**CELE_F29B9.8 Serpentine Receptor, class T, Caenorhabditis elegans**

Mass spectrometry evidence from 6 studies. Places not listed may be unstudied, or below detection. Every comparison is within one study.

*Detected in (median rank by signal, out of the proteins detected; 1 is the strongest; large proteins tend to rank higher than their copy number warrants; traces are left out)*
whole body — #2700 of 5100 (3 studies, 2600 to 3200)
whole animal — #3700 of 6000 (1 study)

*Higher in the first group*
insoluble protein aggregates from Caenorhabditis elegans | day 6 vs day 0, wild type | quantified only in wt D6 (n=3)
whole adult C. elegans worms | day 15 vs day 1 of adulthood, wild type | 2× (n=4)

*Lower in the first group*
whole adult C. elegans worms | daf-2(e1370) vs wild type, both at day 15 of adulthood | 1.6× (n=4)

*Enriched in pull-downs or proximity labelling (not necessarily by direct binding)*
streptavidin pull-downs of biotinylated proteins from whole L4/young adult Caenorhabditis elegans MP3 strain | SUTU-7::TurboID pull-down vs SEC-61.B TurboID control | 2.2× (n=3)
streptavidin pull-downs of biotinylated proteins from whole L4/young adult Caenorhabditis elegans MP3 strain | SUTU-7::TurboID pull-down in maco-1 mutant vs SEC-61.B TurboID control | 2.7× (n=3)